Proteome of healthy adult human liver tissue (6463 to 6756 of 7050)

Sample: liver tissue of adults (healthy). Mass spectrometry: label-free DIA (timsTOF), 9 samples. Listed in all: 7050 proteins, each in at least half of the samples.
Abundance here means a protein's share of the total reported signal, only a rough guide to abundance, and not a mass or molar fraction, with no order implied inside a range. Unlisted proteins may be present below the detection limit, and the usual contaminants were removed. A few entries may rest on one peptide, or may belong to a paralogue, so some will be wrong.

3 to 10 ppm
symbol	protein_name
AAK1	AP2-associated protein kinase 1
ABCG5	ATP-binding cassette sub-family G member 5
ABL1	Tyrosine-protein kinase ABL1
ACAP1	Arf-GAP with coiled-coil, ANK repeat and PH domain-containing protein 1
AFG2A	ATPase family gene 2 protein homolog A
AGAP3	Arf-GAP with GTPase, ANK repeat and PH domain-containing protein 3
ALG14	UDP-N-acetylglucosamine transferase subunit ALG14
ANAPC5	Anaphase-promoting complex subunit 5
ANAPC7	Anaphase-promoting complex subunit 7
ANKRD46	Ankyrin repeat domain-containing protein 46
ANKRD54	Ankyrin repeat domain-containing protein 54
AP5S1	AP-5 complex subunit sigma-1
AP5Z1	AP-5 complex subunit zeta-1
AR	Androgen receptor
ARFRP1	ADP-ribosylation factor-related protein 1
ARG2	Arginase-2, mitochondrial
ARHGAP21	Rho GTPase-activating protein 21
ARHGAP29	Rho GTPase-activating protein 29
ARID2	AT-rich interactive domain-containing protein 2
ASAH2B/ASAH2	Putative inactive neutral ceramidase B
ASB3	Ankyrin repeat and SOCS box protein 3
ATF7IP	Activating transcription factor 7-interacting protein 1
ATP6V0A2	V-type proton ATPase 116 kDa subunit a 2
ATP9A	Probable phospholipid-transporting ATPase IIA
ATRX	Transcriptional regulator ATRX
BCAR1	Breast cancer anti-estrogen resistance protein 1
BCL10	B-cell lymphoma/leukemia 10
BLTP2	Bridge-like lipid transfer protein family member 2
BORCS8	BLOC-1-related complex subunit 8
BRAF	Serine/threonine-protein kinase B-raf
BRAT1	Integrator complex assembly factor BRAT1
C2orf49	Ashwin
C2orf76	UPF0538 protein C2orf76
C9JWU6	Melanopsin
CASP4	Caspase-4
CBLN1	Cerebellin-1
CBX7	Chromobox protein homolog 7
CCDC126	Coiled-coil domain-containing protein 126
CCDC127	Coiled-coil domain-containing protein 127
CCDC86	Coiled-coil domain-containing protein 86
CCDC88A	Girdin
CD109	CD109 antigen
CD48	CD48 antigen
CDC42SE2	CDC42 small effector protein 2
CDK13	Cyclin-dependent kinase 13
CEP170B	Centrosomal protein of 170 kDa protein B
CEP97	Centrosomal protein of 97 kDa
CFAP298	Cilia- and flagella-associated protein 298
CFLAR	CASP8 and FADD-like apoptosis regulator
CLCN7	H(+)/Cl(-) exchange transporter 7
CLDND1	Claudin domain-containing protein 1
CNIH1	Protein cornichon homolog 1
CNNM4	Metal transporter CNNM4
COA1	Cytochrome c oxidase assembly factor 1 homolog
COL28A1	Collagen alpha-1(XXVIII) chain
CTDP1	RNA polymerase II subunit A C-terminal domain phosphatase
CTU1	Cytoplasmic tRNA 2-thiolation protein 1
CWC22	Pre-mRNA-splicing factor CWC22 homolog
CWC27	Spliceosome-associated protein CWC27 homolog
CYFIP2	Cytoplasmic FMR1-interacting protein 2
DCAF6	DDB1- and CUL4-associated factor 6
DCK	Deoxycytidine kinase
DENND2D	DENN domain-containing protein 2D
DENND4B	DENN domain-containing protein 4B
DEPDC5	GATOR1 complex protein DEPDC5
DGKZ	Diacylglycerol kinase zeta
DHRS2	Dehydrogenase/reductase SDR family member 2, mitochondrial
DHX35	Probable ATP-dependent RNA helicase DHX35
DLG3	Disks large homolog 3
DNAAF10	Dynein axonemal assembly factor 10
DNAAF2	Protein kintoun
DNMT1	DNA (cytosine-5)-methyltransferase 1
DOCK6	Dedicator of cytokinesis protein 6
DOCK9	Dedicator of cytokinesis 9
DOP1B	Protein DOP1B
DTD1	D-aminoacyl-tRNA deacylase 1
DUS3L	tRNA-dihydrouridine(47) synthase [NAD(P)(+)]-like
E2F4	Transcription factor E2F4
ERN1	Serine/threonine-protein kinase/endoribonuclease IRE1
EXOSC3	Exosome complex component RRP40
F8	Coagulation factor VIII
FASTKD5	FAST kinase domain-containing protein 5, mitochondrial
FBXL18	F-box/LRR-repeat protein 18
FBXW5	F-box/WD repeat-containing protein 5
FLVCR2	Choline/ethanolamine transporter FLVCR2
GATA4	Transcription factor GATA-4
GDPGP1	GDP-D-glucose phosphorylase 1
GIGYF1	GRB10-interacting GYF protein 1
GIGYF2	GRB10-interacting GYF protein 2
GIT1	ARF GTPase-activating protein GIT1
GLMN	Glomulin
GNA14	Guanine nucleotide-binding protein subunit alpha-14
GPATCH8	G patch domain-containing protein 8
GPR180	Integral membrane protein GPR180
GRB7	Growth factor receptor-bound protein 7
GTF3C2	General transcription factor 3C polypeptide 2
GTPBP6	Putative GTP-binding protein 6
GUCY1A1	Guanylate cyclase soluble subunit alpha-1
GUCY1A2	Guanylate cyclase soluble subunit alpha-2
GZMK	Granzyme K
HECW2	E3 ubiquitin-protein ligase HECW2
HELZ	Probable helicase with zinc finger domain
HEMK2	Methyltransferase HEMK2
HYCC2	Hyccin 2
IFI44L	Interferon-induced protein 44-like
IFITM2	Interferon-induced transmembrane protein 2
IFNGR1	Interferon gamma receptor 1
IGHV3-20	Immunoglobulin heavy variable 3-20
IGHV4-28	Immunoglobulin heavy variable 4-28
IGLV1-40	Immunoglobulin lambda variable 1-40
INA	Alpha-internexin
INO80E	INO80 complex subunit E
INTS4	Integrator complex subunit 4
ITM2C	Integral membrane protein 2C
JMJD7	Bifunctional peptidase and (3S)-lysyl hydroxylase JMJD7
KAT7	Histone acetyltransferase KAT7
KCNAB2	Voltage-gated potassium channel subunit beta-2
KDM2A	Lysine-specific demethylase 2A
KPNA2	Importin subunit alpha-1
KPTN	KICSTOR complex protein kaptin
LAS1L	Ribosomal biogenesis protein LAS1L
LPCAT1	Lysophosphatidylcholine acyltransferase 1
LPIN1	Phosphatidate phosphatase LPIN1
LRCH1	Leucine-rich repeat and calponin homology domain-containing protein 1
LRCH3	DISP complex protein LRCH3
LRRC28	Leucine-rich repeat-containing protein 28
LRRC8A	Volume-regulated anion channel subunit LRRC8A
LSG1	Large subunit GTPase 1 homolog
MAN1B1	Endoplasmic reticulum mannosyl-oligosaccharide 1,2-alpha-mannosidase
MARK3	non-specific serine/threonine protein kinase
MARVELD2	MARVEL domain-containing protein 2
MAST4	Microtubule-associated serine/threonine-protein kinase 4
MED22	Mediator of RNA polymerase II transcription subunit 22
MED24	Mediator of RNA polymerase II transcription subunit 24
MED28	Mediator of RNA polymerase II transcription subunit 28
MED9	Mediator of RNA polymerase II transcription subunit 9
MEF2D	Myocyte-specific enhancer factor 2D
MEGF9	Multiple epidermal growth factor-like domains protein 9
METTL15	12S rRNA N(4)-cytidine methyltransferase METTL15
MGRN1	E3 ubiquitin-protein ligase MGRN1
MID1IP1	Mid1-interacting protein 1
MMGT1	ER membrane protein complex subunit 5
MORC3	MORC family CW-type zinc finger protein 3
MPHOSPH8	M-phase phosphoprotein 8
MPP7	MAGUK p55 subfamily member 7
MRGBP	MRG/MORF4L-binding protein
MRNIP	MRN complex-interacting protein
MROH1	Maestro heat-like repeat-containing protein family member 1
MRPL30	Large ribosomal subunit protein uL30m
MT1F	Metallothionein-1F
MX2	Interferon-induced GTP-binding protein Mx2
MYCBP2	E3 ubiquitin-protein ligase MYCBP2
MYOM2	Myomesin-2
NCAM1	Neural cell adhesion molecule 1
NCOA2	Nuclear receptor coactivator 2
NDC1	Nucleoporin NDC1
NDE1	Nuclear distribution protein nudE homolog 1
NEFM	Neurofilament medium polypeptide
NFIX	Nuclear factor 1
NHSL3	NHS-like protein 3
NIPBL	Nipped-B-like protein
NOA1	Nitric oxide-associated protein 1
NOP14	Nucleolar protein 14
NOS1AP	Carboxyl-terminal PDZ ligand of neuronal nitric oxide synthase protein
NSUN5	28S rRNA (cytosine-C(5))-methyltransferase
NTHL1	Endonuclease III-like protein 1
OASL	2'-5'-oligoadenylate synthase-like protein
ORC5	Origin recognition complex subunit 5
OXCT1	Succinyl-CoA:3-ketoacid coenzyme A transferase 1, mitochondrial
PARD3	Partitioning defective 3 homolog
PDCL3	Phosducin-like protein 3
PDE1A	Dual specificity calcium/calmodulin-dependent 3',5'-cyclic nucleotide phosphodiesterase 1A
PGGHG	Protein-glucosylgalactosylhydroxylysine glucosidase
PGLYRP1	Peptidoglycan recognition protein 1
PGR	Progesterone receptor
PHACTR2	Phosphatase and actin regulator 2
PIGT	GPI-anchor transamidase component PIGT
PIK3IP1	Phosphoinositide-3-kinase-interacting protein 1
PIK3R2	Phosphatidylinositol 3-kinase regulatory subunit beta
PIP5K1C	Phosphatidylinositol 4-phosphate 5-kinase type-1 gamma
PLAC9	Placenta-specific protein 9
PLCB1	1-phosphatidylinositol 4,5-bisphosphate phosphodiesterase beta-1
PLEKHA5	Pleckstrin homology domain-containing family A member 5
PLEKHM2	Pleckstrin homology domain-containing family M member 2
PLXNA4	Plexin-A4
POLRMT	DNA-directed RNA polymerase, mitochondrial
POP4	Ribonuclease P protein subunit p29
PRIM1	DNA primase small subunit
PRKCE	Protein kinase C epsilon type
PTPMT1	Phosphatidylglycerophosphatase and protein-tyrosine phosphatase 1
PTPN12	Tyrosine-protein phosphatase non-receptor type 12
PTPN2	Tyrosine-protein phosphatase non-receptor type 2
PTPRCAP	Protein tyrosine phosphatase receptor type C-associated protein
PUM1	Pumilio homolog 1
PXK	PX domain-containing protein kinase-like protein
R3HDM2	R3H domain-containing protein 2
RASGRP2	RAS guanyl-releasing protein 2
RASIP1	Ras-interacting protein 1
RBPJ	Recombining binding protein suppressor of hairless
RCOR3	REST corepressor 3
REEP4	Receptor expression-enhancing protein 4
REPIN1	DNA-binding protein REPIN1
RFC3	Replication factor C subunit 3
RFXANK	DNA-binding protein RFXANK
RGCC	Regulator of cell cycle RGCC
RNF113A	E3 ubiquitin-protein ligase RNF113A
RNF121	E3 ubiquitin ligase RNF121
RNF126	E3 ubiquitin-protein ligase RNF126
RPAP1	RNA polymerase II-associated protein 1
RPP25L	Ribonuclease P protein subunit p25-like protein
RPP40	Ribonuclease P protein subunit p40
RPUSD2	Pseudouridylate synthase RPUSD2
RSF1	Remodeling and spacing factor 1
RYBP	RING1 and YY1-binding protein
SAAL1	Protein SAAL1
SCAF11	Protein SCAF11
SETX	Probable helicase senataxin
SH3BP4	SH3 domain-binding protein 4
SHROOM1	Protein Shroom1
SIGLEC9	Sialic acid-binding Ig-like lectin 9
SIPA1L1	Signal-induced proliferation-associated 1-like protein 1
SLC1A4	Neutral amino acid transporter A
SLC1A5	Neutral amino acid transporter B(0)
SLC28A1	Sodium/nucleoside cotransporter 1
SLC29A3	Equilibrative nucleoside transporter 3
SLC35C2	Solute carrier family 35 member C2
SLC43A2	Large neutral amino acids transporter small subunit 4
SLC8A1	Sodium/calcium exchanger 1
SMARCB1	SWI/SNF-related matrix-associated actin-dependent regulator of chromatin subfamily B member 1
SMC2	Structural maintenance of chromosomes protein 2
SMC6	Structural maintenance of chromosomes protein 6
SMG5	Nonsense-mediated mRNA decay factor SMG5
SORT1	Sortilin
SP1	Transcription factor Sp1
SPG11	Spatacsin
SPP2	Secreted phosphoprotein 24
SPTLC2	Serine palmitoyltransferase 2
SRR	Serine racemase
SSBP3	Single-stranded DNA-binding protein 3
SSR2	Translocon-associated protein subunit beta
STAT5A	Signal transducer and activator of transcription 5A
STON2	Stonin-2
SUPT7L	STAGA complex 65 subunit gamma
SYS1	Protein SYS1 homolog
TAF13	Transcription initiation factor TFIID subunit 13
TAF5	Transcription initiation factor TFIID subunit 5
TANK	TRAF family member-associated NF-kappa-B activator
TBC1D10B	TBC1 domain family member 10B
TBC1D20	TBC1 domain family member 20
TBC1D8	TBC1 domain family member 8
TCF20	Transcription factor 20
TH	Tyrosine 3-monooxygenase
TLE3	Transducin-like enhancer protein 3
TMCO4	Transmembrane and coiled-coil domain-containing protein 4
TMEM129	E3 ubiquitin-protein ligase TM129
TMEM131	Transmembrane protein 131
TMEM41B	Transmembrane protein 41B
TMEM62	Transmembrane protein 62
TMEM9B	Transmembrane protein 9B
TNFAIP3	Tumor necrosis factor alpha-induced protein 3
TNIK	TRAF2 and NCK-interacting protein kinase
TNRC6B	Trinucleotide repeat-containing gene 6B protein
TP53BP1	TP53-binding protein 1
TRAFD1	TRAF-type zinc finger domain-containing protein 1
TREH	Trehalase
TREML1	Trem-like transcript 1 protein
TRIM5	Tripartite motif-containing protein 5
TRMT1	tRNA (guanine(26)-N(2))-dimethyltransferase
TRPV2	Transient receptor potential cation channel subfamily V member 2
TRRAP	Transformation/transcription domain associated protein
TTC27	Tetratricopeptide repeat protein 27
TTC4	Tetratricopeptide repeat protein 4
TTI2	TELO2-interacting protein 2
TUBGCP4	Gamma-tubulin complex component 4
TYROBP	TYRO protein tyrosine kinase-binding protein
UBE3B	Ubiquitin-protein ligase E3B
UBTFL6	Putative upstream-binding factor 1-like protein 6
UQCC4	Ubiquinol-cytochrome c reductase complex assembly factor 4
USP12	Ubiquitin carboxyl-terminal hydrolase 12
USP16	Ubiquitin carboxyl-terminal hydrolase 16
VPS13B	Intermembrane lipid transfer protein VPS13B
VPS18	Vacuolar protein sorting-associated protein 18 homolog
VPS37C	Vacuolar protein sorting-associated protein 37C
VPS53	Vacuolar protein sorting-associated protein 53 homolog
WASF3	Actin-binding protein WASF3
WASH6P	WAS protein family homolog 6
WIPI2	WD repeat domain phosphoinositide-interacting protein 2
YJU2	Splicing factor YJU2
ZBTB7B	Zinc finger and BTB domain-containing protein 7B
ZCCHC3	Zinc finger CCHC domain-containing protein 3
ZER1	Protein zer-1 homolog
ZFAND2B	AN1-type zinc finger protein 2B
ZNF106	Zinc finger protein 106
ZNFX1	NFX1-type zinc finger-containing protein 1